# Cavia porcellus ETFDH 4Fe-4S ferredoxin-type domain-containing protein

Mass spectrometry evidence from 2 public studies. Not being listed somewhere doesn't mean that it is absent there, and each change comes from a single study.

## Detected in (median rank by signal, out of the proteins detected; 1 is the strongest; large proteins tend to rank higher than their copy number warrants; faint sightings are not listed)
  choroid  #630 of 6700 (1 study)
  sclera  #710 of 6100 (1 study)
  retina  #1100 of 6600 (1 study)

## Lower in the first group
  aortic constriction plus isoproterenol heart failure vs sham control, in left ventricle free wall of guinea pig hearts: 1.3x (n=4)